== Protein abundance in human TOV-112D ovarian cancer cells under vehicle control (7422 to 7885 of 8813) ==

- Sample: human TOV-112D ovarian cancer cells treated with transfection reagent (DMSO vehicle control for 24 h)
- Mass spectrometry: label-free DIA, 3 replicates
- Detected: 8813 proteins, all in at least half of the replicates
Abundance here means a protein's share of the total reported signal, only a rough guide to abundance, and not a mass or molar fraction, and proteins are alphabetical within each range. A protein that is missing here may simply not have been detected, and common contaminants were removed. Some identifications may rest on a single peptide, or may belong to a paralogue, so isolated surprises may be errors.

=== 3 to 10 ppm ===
- A6NNC1 Putative POM121-like protein 1-like
- AASDH Beta-alanine-activating enzyme [Q4L235]
- ABAT 4-aminobutyrate aminotransferase, mitochondrial [P80404]
- ABCC10 ATP-binding cassette sub-family C member 10 [Q5T3U5]
- ABHD17A Alpha/beta hydrolase domain-containing protein 17A [Q96GS6]
- ABHD18 Protein ABHD18 [Q0P651]
- ACVR1 Activin receptor type-1 [Q04771]
- ADAT1 tRNA-specific adenosine deaminase 1 [Q9BUB4]
- ADCY6 Adenylate cyclase type 6 [O43306]
- ADGRL2 Adhesion G protein-coupled receptor L2 [O95490]
- AKAP5 A-kinase anchor protein 5 [P24588]
- AKR1B10 Aldo-keto reductase family 1 member B10 [O60218]
- AKR1C1 Aldo-keto reductase family 1 member C1 [Q04828]
- ALKBH3 Alpha-ketoglutarate-dependent dioxygenase alkB homolog 3 [Q96Q83]
- AMBRA1 Activating molecule in BECN1-regulated autophagy protein 1 [Q9C0C7]
- ANKRD13D Ankyrin repeat domain-containing protein 13D [Q6ZTN6]
- ANKRD34A Ankyrin repeat domain-containing protein 34A [Q69YU3]
- ANKRD49 Ankyrin repeat domain-containing protein 49 [Q8WVL7]
- APBB2 Amyloid beta precursor protein binding family B member 2 [Q92870]
- ARAP2 Arf-GAP with Rho-GAP domain, ANK repeat and PH domain-containing protein 2 [Q8WZ64]
- ARFRP1 ADP-ribosylation factor-related protein 1 [Q13795]
- ARHGEF17 Rho guanine nucleotide exchange factor 17 [Q96PE2]
- ARID5B AT-rich interactive domain-containing protein 5B [Q14865]
- ARMC5 Armadillo repeat-containing protein 5 [Q96C12]
- ASB7 Ankyrin repeat and SOCS box protein 7 [Q9H672]
- ASPHD1 Aspartate beta-hydroxylase domain-containing protein 1 [Q5U4P2]
- B4GALT3 Beta-1,4-galactosyltransferase 3 [O60512]
- BCAS4 Breast carcinoma-amplified sequence 4 [Q8TDM0]
- BMPR1A Bone morphogenetic protein receptor type-1A [P36894]
- BORA Protein aurora borealis [Q6PGQ7]
- BRD9 Bromodomain-containing protein 9 [Q9H8M2]
- BRI3 Membrane protein BRI3 [O95415]
- BRSK1 Serine/threonine-protein kinase BRSK1 [Q8TDC3]
- BRWD3 Bromodomain and WD repeat-containing protein 3 [Q6RI45]
- BTBD10 BTB/POZ domain-containing protein 10 [Q9BSF8]
- BTRC F-box/WD repeat-containing protein 1A [Q9Y297]
- C14orf119 Uncharacterized protein C14orf119 [Q9NWQ9]
- C18orf21 UPF0711 protein C18orf21 [Q32NC0]
- C1orf159 Uncharacterized protein C1orf159 [Q96HA4]
- C1QL2 Complement C1q-like protein 2 [Q7Z5L3]
- C2CD2 C2 domain-containing protein 2 [Q9Y426]
- C2CD3 C2 domain-containing protein 3 [Q4AC94]
- C8orf88 Uncharacterized protein C8orf88 [P0DMB2]
- CADM4 Cell adhesion molecule 4 [Q8NFZ8]
- CAMKK1 Calcium/calmodulin-dependent protein kinase kinase 1 [Q8N5S9]
- CARD8 Caspase recruitment domain-containing protein 8 [Q9Y2G2]
- CASTOR2 Cytosolic arginine sensor for mTORC1 subunit 2 [A6NHX0]
- CBY1 Protein chibby homolog 1 [Q9Y3M2]
- CCDC14 Coiled-coil domain-containing protein 14 [Q49A88]
- CCN1 CCN family member 1 [O00622]
- CCNQ Cyclin-Q [Q8N1B3]
- CCSER2 Serine-rich coiled-coil domain-containing protein 2 [Q9H7U1]
- CDK19 Cyclin-dependent kinase 19 [Q9BWU1]
- CDKN1B Cyclin-dependent kinase inhibitor 1B [P46527]
- CDT1 DNA replication factor Cdt1 [Q9H211]
- CEBPB CCAAT/enhancer-binding protein beta [P17676]
- CECR2 Chromatin remodeling regulator CECR2 [Q9BXF3]
- CENATAC Centrosomal AT-AC splicing factor [Q86UT8]
- CENPT Centromere protein T [Q96BT3]
- CEP104 Centrosomal protein of 104 kDa [O60308]
- CFAP97 Cilia- and flagella-associated protein 97 [Q9P2B7]
- CHCHD7 Coiled-coil-helix-coiled-coil-helix domain-containing protein 7 [Q9BUK0]
- CHD6 Chromodomain-helicase-DNA-binding protein 6 [Q8TD26]
- CLN8 Protein CLN8 [Q9UBY8]
- CNTLN Centlein [Q9NXG0]
- COL15A1 Collagen alpha-1(XV) chain [P39059]
- COPS9 COP9 signalosome complex subunit 9 [Q8WXC6]
- CPTP Ceramide-1-phosphate transfer protein [Q5TA50]
- CRABP2 Cellular retinoic acid-binding protein 2 [P29373]
- CRIP1 Cysteine-rich protein 1 [P50238]
- CRLS1 Cardiolipin synthase (CMP-forming) [Q9UJA2]
- CSPG5 Chondroitin sulfate proteoglycan 5 [O95196]
- CTDSP2 Carboxy-terminal domain RNA polymerase II polypeptide A small phosphatase 2 [O14595]
- CTDSPL CTD small phosphatase-like protein [O15194]
- CTNS Cystinosin [O60931]
- CYB5D2 Neuferricin [Q8WUJ1]
- CYLD Ubiquitin carboxyl-terminal hydrolase CYLD [Q9NQC7]
- CYP2U1 Cytochrome P450 2U1 [Q7Z449]
- DAB2IP Disabled homolog 2-interacting protein [Q5VWQ8]
- DALRD3 DALR anticodon-binding domain-containing protein 3 [Q5D0E6]
- DDI1 Protein DDI1 homolog 1 [Q8WTU0]
- DDX60 Probable ATP-dependent RNA helicase DDX60 [Q8IY21]
- DENND5A DENN domain-containing protein 5A [Q6IQ26]
- DEPDC1 DEP domain-containing protein 1A [Q5TB30]
- DHRSX Polyprenol dehydrogenase [Q8N5I4]
- DIP2C Disco-interacting protein 2 homolog C [Q9Y2E4]
- DSP Desmoplakin [P15924]
- DUSP19 Dual specificity protein phosphatase 19 [Q8WTR2]
- DXO Decapping and exoribonuclease protein [O77932]
- E2F8 Transcription factor E2F8 [A0AVK6]
- EBAG9 Receptor-binding cancer antigen expressed on SiSo cells [O00559]
- EEF1AKMT1 EEF1A lysine methyltransferase 1 [Q8WVE0]
- ENTR1 Endosome-associated-trafficking regulator 1 [Q96C92]
- EPB41L1 Band 4.1-like protein 1 [Q9H4G0]
- EPOP Elongin BC and Polycomb repressive complex 2-associated protein [A6NHQ4]
- ERCC8 DNA excision repair protein ERCC-8 [Q13216]
- FADS3 Fatty acid desaturase 3 [Q9Y5Q0]
- FAM135A Protein FAM135A [Q9P2D6]
- FAM151B Protein FAM151B [Q6UXP7]
- FAM168A Protein FAM168A [Q92567]
- FAM210A Protein FAM210A [Q96ND0]
- FAM76A Protein FAM76A [Q8TAV0]
- FAM86B2/FAM86B1/EEF2KMT Putative protein N-methyltransferase FAM86B2 [P0C5J1]
- FAM8A1 Protein FAM8A1 [Q9UBU6]
- FAM98C Protein FAM98C [Q17RN3]
- FANCA Fanconi anemia group A protein [O15360]
- FBN1 Fibrillin-1 [P35555]
- FBXL12 F-box/LRR-repeat protein 12 [Q9NXK8]
- FBXL15 F-box/LRR-repeat protein 15 [Q9H469]
- FBXL3 F-box/LRR-repeat protein 3 [Q9UKT7]
- FBXL4 F-box/LRR-repeat protein 4 [Q9UKA2]
- FBXW2 F-box/WD repeat-containing protein 2 [Q9UKT8]
- FCSK L-fucose kinase [Q8N0W3]
- FEM1A Protein fem-1 homolog A [Q9BSK4]
- FILIP1L Filamin A-interacting protein 1-like [Q4L180]
- FJX1 Four-jointed box protein 1 [Q86VR8]
- FKBP1B Peptidyl-prolyl cis-trans isomerase FKBP1B [P68106]
- FKBPL FK506-binding protein-like [Q9UIM3]
- FOSL1 Fos-related antigen 1 [P15407]
- FOXL2 Forkhead box protein L2 [P58012]
- FOXO3 Forkhead box protein O3 [O43524]
- FOXP1 Forkhead box protein P1 [Q9H334]
- FRMD3 FERM domain-containing protein 3 [A2A2Y4]
- FRMD8 FERM domain-containing protein 8 [Q9BZ67]
- FSIP2 Fibrous sheath-interacting protein 2 [Q5CZC0]
- FSTL3 Follistatin-related protein 3 [O95633]
- GANC Neutral alpha-glucosidase C [Q8TET4]
- GFOD2 Glucose-fructose oxidoreductase domain-containing protein 2 [Q3B7J2]
- GLB1L2 Beta-galactosidase-1-like protein 2 [Q8IW92]
- GMPR GMP reductase 1 [P36959]
- GNG4 Guanine nucleotide-binding protein G(I)/G(S)/G(O) subunit gamma-4 [P50150]
- GORASP1 Golgi reassembly-stacking protein 1 [Q9BQQ3]
- GPC2 Glypican-2 [Q8N158]
- GPN2 GPN-loop GTPase 2 [Q9H9Y4]
- GPRASP2 G-protein coupled receptor-associated sorting protein 2 [Q96D09]
- GSTO2 Glutathione S-transferase omega-2 [Q9H4Y5]
- H1-2 Histone H1.2 [P16403]
- HACE1 E3 ubiquitin-protein ligase HACE1 [Q8IYU2]
- HDDC3 Guanosine-3',5'-bis(diphosphate) 3'-pyrophosphohydrolase MESH1 [Q8N4P3]
- HES4 Transcription factor HES-4 [Q9HCC6]
- HMBOX1 Homeobox-containing protein 1 [Q6NT76]
- HMGXB3 HMG domain-containing protein 3 [Q12766]
- HOXA2/HOXB2 Homeobox protein Hox-A2 [O43364]
- HROB Homologous recombination OB-fold protein [Q8N3J3]
- ICOSLG ICOS ligand [O75144]
- ID1 DNA-binding protein inhibitor ID-1 [P41134]
- IFIT1 Antiviral innate immune response effector IFIT1 [P09914]
- IFNAR1 Interferon alpha/beta receptor 1 [P17181]
- IFT56 Intraflagellar transport protein 56 [A0AVF1]
- IL17RA Interleukin-17 receptor A [Q96F46]
- IL6ST Interleukin-6 receptor subunit beta [P40189]
- ITGB1BP1 Integrin beta-1-binding protein 1 [O14713]
- ITGB4 Integrin beta-4 [P16144]
- JMJD4 2-oxoglutarate and iron-dependent oxygenase JMJD4 [Q9H9V9]
- KBTBD11 Kelch repeat and BTB domain-containing protein 11 [O94819]
- KCTD6 BTB/POZ domain-containing protein KCTD6 [Q8NC69]
- KDELR2 ER lumen protein-retaining receptor 2 [P33947]
- KDELR3 ER lumen protein-retaining receptor 3 [O43731]
- KIAA0319 Dyslexia-associated protein KIAA0319 [Q5VV43]
- KIAA0586 Protein TALPID3 [Q9BVV6]
- KIAA1549 UPF0606 protein KIAA1549 [Q9HCM3]
- KLHL20 Kelch-like protein 20 [Q9Y2M5]
- KLHL8 Kelch-like protein 8 [Q9P2G9]
- KMT2C Histone-lysine N-methyltransferase 2C [Q8NEZ4]
- KMT5A N-lysine methyltransferase KMT5A [Q9NQR1]
- KPNA5 Importin subunit alpha-6 [O15131]
- LARP1B La-related protein 1B [Q659C4]
- LATS2 Serine/threonine-protein kinase LATS2 [Q9NRM7]
- LIAS Lipoyl synthase, mitochondrial [O43766]
- LIN28B Protein lin-28 homolog B [Q6ZN17]
- LIPT1 Lipoyl amidotransferase LIPT1, mitochondrial [Q9Y234]
- LLGL2 LLGL scribble cell polarity complex component 2 [Q6P1M3]
- LMBRD2 G-protein coupled receptor-associated protein LMBRD2 [Q68DH5]
- LRFN1 Leucine-rich repeat and fibronectin type III domain-containing protein 1 [Q9P244]
- LRRC14 Leucine-rich repeat-containing protein 14 [Q15048]
- LRRC3 Leucine-rich repeat-containing protein 3 [Q9BY71]
- LSM10 U7 snRNA-associated Sm-like protein LSm10 [Q969L4]
- LYSMD3 LysM and putative peptidoglycan-binding domain-containing protein 3 [Q7Z3D4]
- LYST Lysosomal-trafficking regulator [Q99698]
- MAP3K11 Mitogen-activated protein kinase kinase kinase 11 [Q16584]
- MAP3K6 Mitogen-activated protein kinase kinase kinase 6 [O95382]
- MAPK11 Mitogen-activated protein kinase 11 [Q15759]
- MAST1 Microtubule-associated serine/threonine-protein kinase 1 [Q9Y2H9]
- MAST2 Microtubule-associated serine/threonine-protein kinase 2 [Q6P0Q8]
- MB21D2 Nucleotidyltransferase MB21D2 [Q8IYB1]
- MBD6 Methyl-CpG-binding domain protein 6 [Q96DN6]
- MEIS3P1 Putative homeobox protein Meis3-like 1 [A6NDR6]
- METTL15 12S rRNA N(4)-cytidine methyltransferase METTL15 [A6NJ78]
- METTL21A Protein N-lysine methyltransferase METTL21A [Q8WXB1]
- MICALL2 MICAL-like protein 2 [Q8IY33]
- MIER3 Mesoderm induction early response protein 3 [Q7Z3K6]
- MISP3 Uncharacterized protein MISP3 [Q96FF7]
- MLLT6 Protein AF-17 [P55198]
- MNT Max-binding protein MNT [Q99583]
- MREG Melanoregulin [Q8N565]
- MRNIP MRN complex-interacting protein [Q6NTE8]
- MRPL51 Large ribosomal subunit protein mL51 [Q4U2R6]
- MRTFA Myocardin-related transcription factor A [Q969V6]
- MSANTD4 Myb/SANT-like DNA-binding domain-containing protein 4 [Q8NCY6]
- MTERF1 Transcription termination factor 1, mitochondrial [Q99551]
- MTMR8 Phosphatidylinositol-3,5-bisphosphate 3-phosphatase MTMR8 [Q96EF0]
- MVB12B Multivesicular body subunit 12B [Q9H7P6]
- MXRA7 Matrix-remodeling-associated protein 7 [P84157]
- MYO9A Unconventional myosin-IXa [B2RTY4]
- MYSM1 Deubiquitinase MYSM1 [Q5VVJ2]
- N4BP2L2 NEDD4-binding protein 2-like 2 [Q92802]
- NAT8L N-acetylaspartate synthetase [Q8N9F0]
- NATD1 Protein NATD1 [Q8N6N6]
- NCOA4 Nuclear receptor coactivator 4 [Q13772]
- NDFIP2 NEDD4 family-interacting protein 2 [Q9NV92]
- NEK2 Serine/threonine-protein kinase Nek2 [P51955]
- NES Nestin [P48681]
- NEU3 Sialidase-3 [Q9UQ49]
- NFIA Nuclear factor 1 A-type [Q12857]
- NICOL1 NELL2-interacting cell ontogeny regulator 1 [Q5BLP8]
- NMES1 Normal mucosa of esophagus-specific gene 1 protein [Q9C002]
- NPAT Protein NPAT [Q14207]
- NTAN1 Protein N-terminal asparagine amidohydrolase [Q96AB6]
- NUBP1 Cytosolic Fe-S cluster assembly factor NUBP1 [P53384]
- NXT2 NTF2-related export protein 2 [Q9NPJ8]
- OFD1 Centriole and centriolar satellite protein OFD1 [O75665]
- OGFRL1 Opioid growth factor receptor-like protein 1 [Q5TC84]
- OSCAR Osteoclast-associated immunoglobulin-like receptor [Q8IYS5]
- PAPOLB Poly(A) polymerase beta [Q9NRJ5]
- PCBP4 Poly(rC)-binding protein 4 [P57723]
- PDE8A High affinity cAMP-specific and IBMX-insensitive 3',5'-cyclic phosphodiesterase 8A [O60658]
- PEG3 Paternally-expressed gene 3 protein [Q9GZU2]
- PEX2 Peroxisome biogenesis factor 2 [P28328]
- PHACTR2 Phosphatase and actin regulator 2 [O75167]
- PHF13 PHD finger protein 13 [Q86YI8]
- PHLDB3 Pleckstrin homology-like domain family B member 3 [Q6NSJ2]
- PHLPP2 PH domain leucine-rich repeat-containing protein phosphatase 2 [Q6ZVD8]
- PIGH Phosphatidylinositol N-acetylglucosaminyltransferase subunit H [Q14442]
- PIGL N-acetylglucosaminyl-phosphatidylinositol de-N-acetylase [Q9Y2B2]
- PIK3AP1 Phosphoinositide 3-kinase adapter protein 1 [Q6ZUJ8]
- PIK3R1 Phosphatidylinositol 3-kinase regulatory subunit alpha [P27986]
- PKN3 Serine/threonine-protein kinase N3 [Q6P5Z2]
- PLCD1 1-phosphatidylinositol 4,5-bisphosphate phosphodiesterase delta-1 [P51178]
- PLCD3 1-phosphatidylinositol 4,5-bisphosphate phosphodiesterase delta-3 [Q8N3E9]
- PLEKHA8 Pleckstrin homology domain-containing family A member 8 [Q96JA3]
- PLXNA3 Plexin-A3 [P51805]
- POLI DNA polymerase iota [Q9UNA4]
- PPP1R12C Protein phosphatase 1 regulatory subunit 12C [Q9BZL4]
- PPP1R15A Protein phosphatase 1 regulatory subunit 15A [O75807]
- PPP1R37 Protein phosphatase 1 regulatory subunit 37 [O75864]
- PPP1R3F Protein phosphatase 1 regulatory subunit 3F [Q6ZSY5]
- PPP2R3C Serine/threonine-protein phosphatase 2A regulatory subunit B'' subunit gamma [Q969Q6]
- PRADC1 Protease-associated domain-containing protein 1 [Q9BSG0]
- PRKAG2 5'-AMP-activated protein kinase subunit gamma-2 [Q9UGJ0]
- PRR14L Protein PRR14L [Q5THK1]
- PRRT1 Proline-rich transmembrane protein 1 [Q99946]
- PRRT3 Proline-rich transmembrane protein 3 [Q5FWE3]
- PTCD2 Pentatricopeptide repeat-containing protein 2, mitochondrial [Q8WV60]
- PTCH1 Protein patched homolog 1 [Q13635]
- PTPN13 Tyrosine-protein phosphatase non-receptor type 13 [Q12923]
- PYURF Protein preY, mitochondrial [Q96I23]
- RAB28 Ras-related protein Rab-28 [P51157]
- RAB30 Ras-related protein Rab-30 [Q15771]
- RAD51D DNA repair protein RAD51 homolog 4 [O75771]
- RAD54L DNA repair and recombination protein RAD54-like [Q92698]
- RANBP17 Ran-binding protein 17 [Q9H2T7]
- RAP2A Ras-related protein Rap-2a [P10114]
- RARA Retinoic acid receptor alpha [P10276]
- RASSF3 Ras association domain-containing protein 3 [Q86WH2]
- REPIN1 DNA-binding protein REPIN1 [Q9BWE0]
- REX1BD Required for excision 1-B domain-containing protein [Q96EN9]
- RFX5 DNA-binding protein RFX5 [P48382]
- RFXANK DNA-binding protein RFXANK [O14593]
- RNF145 RING finger protein 145 [Q96MT1]
- RNFT2 E3 ubiquitin-protein ligase RNFT2 [Q96EX2]
- RTN4R Reticulon-4 receptor [Q9BZR6]
- RUBCN Run domain Beclin-1-interacting and cysteine-rich domain-containing protein [Q92622]
- RUNX3 Runt-related transcription factor 3 [Q13761]
- RWDD2A RWD domain-containing protein 2A [Q9UIY3]
- SALL1 Sal-like protein 1 [Q9NSC2]
- SAMD11 Sterile alpha motif domain-containing protein 11 [Q96NU1]
- SAMD4A Protein Smaug homolog 1 [Q9UPU9]
- SENP2 Sentrin-specific protease 2 [Q9HC62]
- SERAC1 Protein SERAC1 [Q96JX3]
- SERINC3 Serine incorporator 3 [Q13530]
- SFR1 Swi5-dependent recombination DNA repair protein 1 homolog [Q86XK3]
- SFXN5 Sideroflexin-5 [Q8TD22]
- SGK1 Serine/threonine-protein kinase Sgk1 [O00141]
- SGMS1 Phosphatidylcholine:ceramide cholinephosphotransferase 1 [Q86VZ5]
- SGO1 Shugoshin 1 [Q5FBB7]
- SH3BP5L SH3 domain-binding protein 5-like [Q7L8J4]
- SHFL Shiftless antiviral inhibitor of ribosomal frameshifting protein [Q9NUL5]
- SIKE1 Suppressor of IKBKE 1 [Q9BRV8]
- SIRPA Tyrosine-protein phosphatase non-receptor type substrate 1 [P78324]
- SLC16A13 Monocarboxylate transporter 13 [Q7RTY0]
- SLC19A2 Thiamine transporter 1 [O60779]
- SLC22A17 Solute carrier family 22 member 17 [Q8WUG5]
- SLC25A44 Solute carrier family 25 member 44 [Q96H78]
- SLC25A46 Mitochondrial outer membrane protein SLC25A46 [Q96AG3]
- SLC25A51 Mitochondrial nicotinamide adenine dinucleotide transporter SLC25A51 [Q9H1U9]
- SLC2A13 Proton myo-inositol cotransporter [Q96QE2]
- SLC35A1 CMP-sialic acid transporter [P78382]
- SLC35A3 UDP-N-acetylglucosamine transporter [Q9Y2D2]
- SLC36A4 Neutral amino acid uniporter 4 [Q6YBV0]
- SLC38A1 Sodium-coupled neutral amino acid symporter 1 [Q9H2H9]
- SLC39A1 Zinc transporter ZIP1 [Q9NY26]
- SLC66A2 Solute carrier family 66 member 2 [Q8N2U9]
- SLC9B2 Sodium/hydrogen exchanger 9B2 [Q86UD5]
- SMO Protein smoothened [Q99835]
- SMYD2 N-lysine methyltransferase SMYD2 [Q9NRG4]
- SNAPC3 snRNA-activating protein complex subunit 3 [Q92966]
- SNAPC4 snRNA-activating protein complex subunit 4 [Q5SXM2]
- SNX16 Sorting nexin-16 [P57768]
- SORBS1 Sorbin and SH3 domain-containing protein 1 [Q9BX66]
- SPAG1 Sperm-associated antigen 1 [Q07617]
- SPATA33 Spermatogenesis-associated protein 33 [Q96N06]
- SPHK1 Sphingosine kinase 1 [Q9NYA1]
- SPPL2B Signal peptide peptidase-like 2B [Q8TCT7]
- SREBF1 Sterol regulatory element-binding protein 1 [P36956]
- SSH2 Protein phosphatase Slingshot homolog 2 [Q76I76]
- SSH3 Protein phosphatase Slingshot homolog 3 [Q8TE77]
- SSX2IP Afadin- and alpha-actinin-binding protein [Q9Y2D8]
- STEAP1 STEAP1 protein [Q9UHE8]
- STIL SCL-interrupting locus protein [Q15468]
- STIMATE Store-operated calcium entry regulator STIMATE [Q86TL2]
- STK35 Serine/threonine-protein kinase 35 [Q8TDR2]
- STRADB STE20-related kinase adapter protein beta [Q9C0K7]
- STX3 Syntaxin-3 [Q13277]
- SYDE1 Rho GTPase-activating protein SYDE1 [Q6ZW31]
- TCTN3 Tectonic-3 [Q6NUS6]
- TEPSIN AP-4 complex accessory subunit Tepsin [Q96N21]
- TET2 Methylcytosine dioxygenase TET2 [Q6N021]
- TGFBR1 TGF-beta receptor type-1 [P36897]
- TGIF2 Homeobox protein TGIF2 [Q9GZN2]
- TICRR Treslin [Q7Z2Z1]
- TIGD2 Tigger transposable element-derived protein 2 [Q4W5G0]
- TM2D2 TM2 domain-containing protein 2 [Q9BX73]
- TMEM120B Transmembrane protein 120B [A0PK00]
- TMEM175 Endosomal/lysosomal proton channel TMEM175 [Q9BSA9]
- TMEM256 Transmembrane protein 256 [Q8N2U0]
- TMPPE Transmembrane protein with metallophosphoesterase domain [Q6ZT21]
- TNFRSF10D Tumor necrosis factor receptor superfamily member 10D [Q9UBN6]
- TNFRSF1A Tumor necrosis factor receptor superfamily member 1A [P19438]
- TOGARAM1 TOG array regulator of axonemal microtubules protein 1 [Q9Y4F4]
- TOPORS E3 ubiquitin-protein ligase Topors [Q9NS56]
- TPST1 Protein-tyrosine sulfotransferase 1 [O60507]
- TRAF4 TNF receptor-associated factor 4 [Q9BUZ4]
- TRAK2 Trafficking kinesin-binding protein 2 [O60296]
- TRIM41 E3 ubiquitin-protein ligase TRIM41 [Q8WV44]
- TRIM46 Tripartite motif-containing protein 46 [Q7Z4K8]
- TRIT1 tRNA dimethylallyltransferase [Q9H3H1]
- TRMT13 tRNA:m(4)X modification enzyme TRM13 homolog [Q9NUP7]
- TSC22D2 TSC22 domain family protein 2 [O75157]
- TSPYL2 Testis-specific Y-encoded-like protein 2 [Q9H2G4]
- TTC31 Tetratricopeptide repeat protein 31 [Q49AM3]
- TTLL4 Tubulin monoglutamylase TTLL4 [Q14679]
- TTYH2 Protein tweety homolog 2 [Q9BSA4]
- UBE2Q2 Ubiquitin-conjugating enzyme E2 Q2 [Q8WVN8]
- UBE3D E3 ubiquitin-protein ligase E3D [Q7Z6J8]
- UBXN2B UBX domain-containing protein 2B [Q14CS0]
- UNC93B1 Protein unc-93 homolog B1 [Q9H1C4]
- USP18 Ubl carboxyl-terminal hydrolase 18 [Q9UMW8]
- USP37 Ubiquitin carboxyl-terminal hydrolase 37 [Q86T82]
- UVSSA UV-stimulated scaffold protein A [Q2YD98]
- VASH1 Tubulinyl-Tyr carboxypeptidase 1 [Q7L8A9]
- VCAM1 Vascular cell adhesion protein 1 [P19320]
- VPS13D Intermembrane lipid transfer protein VPS13D [Q5THJ4]
- WDR24 GATOR2 complex protein WDR24 [Q96S15]
- WDR53 WD repeat-containing protein 53 [Q7Z5U6]
- WDR54 WD repeat-containing protein 54 [Q9H977]
- WIPI1 WD repeat domain phosphoinositide-interacting protein 1 [Q5MNZ9]
- WNK3 Serine/threonine-protein kinase WNK3 [Q9BYP7]
- WSB1 WD repeat and SOCS box-containing protein 1 [Q9Y6I7]
- WSB2 WD repeat and SOCS box-containing protein 2 [Q9NYS7]
- WWTR1 WW domain-containing transcription regulator protein 1 [Q9GZV5]
- YY1AP1 YY1-associated protein 1 [Q9H869]
- ZBED4 Zinc finger BED domain-containing protein 4 [O75132]
- ZC3H10 Zinc finger CCCH domain-containing protein 10 [Q96K80]
- ZDHHC24 Probable palmitoyltransferase ZDHHC24 [Q6UX98]
- ZDHHC8 Palmitoyltransferase ZDHHC8 [Q9ULC8]
- ZFYVE27 Protrudin [Q5T4F4]
- ZNF16 Zinc finger protein 16 [P17020]
- ZNF184 Zinc finger protein 184 [Q99676]
- ZNF250 Zinc finger protein 250 [P15622]
- ZNF267 Zinc finger protein 267 [Q14586]
- ZNF397 Zinc finger protein 397 [Q8NF99]
- ZNF507 Zinc finger protein 507 [Q8TCN5]
- ZNF624 Zinc finger protein 624 [Q9P2J8]
- ZNF664 Zinc finger protein 664 [Q8N3J9]
- ZNF667 Zinc finger protein 667 [Q5HYK9]
- ZNF770 Zinc finger protein 770 [Q6IQ21]
- ZNF84 Zinc finger protein 84 [P51523]
- ZNHIT1 Zinc finger HIT domain-containing protein 1 [O43257]
- ZNRF2 E3 ubiquitin-protein ligase ZNRF2 [Q8NHG8]

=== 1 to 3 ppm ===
- ABLIM1 Actin-binding LIM protein 1 [O14639]
- ANKRD9 Ankyrin repeat domain-containing protein 9 [Q96BM1]
- ARFGEF3 Brefeldin A-inhibited guanine nucleotide-exchange protein 3 [Q5TH69]
- ARHGAP44 Rho GTPase-activating protein 44 [Q17R89]
- ARNT2 Aryl hydrocarbon receptor nuclear translocator 2 [Q9HBZ2]
- ATG4A Cysteine protease ATG4A [Q8WYN0]
- B4GALT5 Beta-1,4-galactosyltransferase 5 [O43286]
- B9D1 B9 domain-containing protein 1 [Q9UPM9]
- BMP1 Bone morphogenetic protein 1 [P13497]
- CACHD1 VWFA and cache domain-containing protein 1 [Q5VU97]
- CCND3 G1/S-specific cyclin-D3 [P30281]
- CELSR3 Cadherin EGF LAG seven-pass G-type receptor 3 [Q9NYQ7]
- CEP164 Centrosomal protein of 164 kDa [Q9UPV0]
- CEP68 Centrosomal protein of 68 kDa [Q76N32]
- CLIP2 CAP-Gly domain-containing linker protein 2 [Q9UDT6]
- CTF1 Cardiotrophin-1 [Q16619]
- DAPK1 Death-associated protein kinase 1 [P53355]
- DCBLD2 Discoidin, CUB and LCCL domain-containing protein 2 [Q96PD2]
- DDX12P Putative ATP-dependent DNA helicase DDX12 [Q92771]
- DHRS1 Dehydrogenase/reductase SDR family member 1 [Q96LJ7]
- DNAJC24 DnaJ homolog subfamily C member 24 [Q6P3W2]
- DTX2 Probable E3 ubiquitin-protein ligase DTX2 [Q86UW9]
- DYNC1I1 Cytoplasmic dynein 1 intermediate chain 1 [O14576]
- EFNB2 Ephrin-B2 [P52799]
- EPHB3 Ephrin type-B receptor 3 [P54753]
- FAM107B Protein FAM107B [Q9H098]
- FBXL14 F-box/LRR-repeat protein 14 [Q8N1E6]
- FBXO42 F-box only protein 42 [Q6P3S6]
- FZR1 Fizzy-related protein homolog [Q9UM11]
- GDF10 Growth/differentiation factor 10 [P55107]
- HGFAC Hepatocyte growth factor activator serine protease [Q04756]
- HOXB9 Homeobox protein Hox-B9 [P17482]
- KIF3C Kinesin-like protein KIF3C [O14782]
- KLHL36 Kelch-like protein 36 [Q8N4N3]
- KLHL5 Kelch-like protein 5 [Q96PQ7]
- LOXL3 Lysyl oxidase homolog 3 [P58215]
- LZTS2 Leucine zipper putative tumor suppressor 2 [Q9BRK4]
- MBLAC1 Metallo-beta-lactamase domain-containing protein 1 [A4D2B0]
- MED31 Mediator of RNA polymerase II transcription subunit 31 [Q9Y3C7]
- MTSS2 Protein MTSS 2 [Q765P7]
- NFKBIL1 NF-kappa-B inhibitor-like protein 1 [Q9UBC1]
- PANK1 Pantothenate kinase 1 [Q8TE04]
- PLEKHM1 Pleckstrin homology domain-containing family M member 1 [Q9Y4G2]
- POC1A POC1 centriolar protein homolog A [Q8NBT0]
- RBPMS2 RNA-binding protein with multiple splicing 2 [Q6ZRY4]
- RGS12 Regulator of G-protein signaling 12 [O14924]
- RIT1 GTP-binding protein Rit1 [Q92963]
- RPS6KA5 Ribosomal protein S6 kinase alpha-5 [O75582]
- RPS6KB2 Ribosomal protein S6 kinase beta-2 [Q9UBS0]
- SEMA6B Semaphorin-6B [Q9H3T3]
- SFT2D2 Vesicle transport protein SFT2B [O95562]
- SLC25A30 Kidney mitochondrial carrier protein 1 [Q5SVS4]
- SLC25A38 Mitochondrial glycine transporter [Q96DW6]
- SLC38A10 Solute carrier family 38 member 10 [Q9HBR0]
- ST7 Suppressor of tumorigenicity 7 protein [Q9NRC1]
- SYNE3 Nesprin-3 [Q6ZMZ3]
- TAF1A TATA box-binding protein-associated factor RNA polymerase I subunit A [Q15573]
- TAGLN Transgelin [Q01995]
- TATDN2 3'-5' RNA nuclease TATDN2 [Q93075]
- TBC1D16 TBC1 domain family member 16 [Q8TBP0]
- TBKBP1 TANK-binding kinase 1-binding protein 1 [A7MCY6]
- TENT5A Terminal nucleotidyltransferase 5A [Q96IP4]
- TMCO3 Transmembrane and coiled-coil domain-containing protein 3 [Q6UWJ1]
- TOP1MT DNA topoisomerase I, mitochondrial [Q969P6]
- TOR2A Torsin-2A [Q5JU69]
- TPCN2 Two pore channel protein 2 [Q8NHX9]
- TRIM68 E3 ubiquitin-protein ligase TRIM68 [Q6AZZ1]
- TROAP Tastin [Q12815]
- USP20 Ubiquitin carboxyl-terminal hydrolase 20 [Q9Y2K6]
- WWOX WW domain-containing oxidoreductase [Q9NZC7]
- ZDHHC15 Palmitoyltransferase ZDHHC15 [Q96MV8]
- ZNF134 Zinc finger protein 134 [P52741]
- ZNF444 Zinc finger protein 444 [Q8N0Y2]
- ZNF480 Zinc finger protein 480 [Q8WV37]
- ZNF646 Zinc finger protein 646 [O15015]